Zea mays ZEAMMB73_Zm00001d048253 (40S ribosomal protein Sa-1)

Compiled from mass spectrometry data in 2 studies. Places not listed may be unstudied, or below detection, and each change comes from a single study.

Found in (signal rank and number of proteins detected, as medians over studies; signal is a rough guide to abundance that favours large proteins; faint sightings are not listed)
  leaf | no. 960 of 1700 (1 study)
  embryo | no. 1000 of 1700 (1 study)
  callus | no. 950 of 1400 (1 study)

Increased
  callus induced in culture from mature zygotic embryos of maize Tuxpeño VS-535 vs mature zygotic embryos of maize Tuxpeño VS-535; callus induced from mature embryo (one month) vs mature embryo: 1.6x (n=3)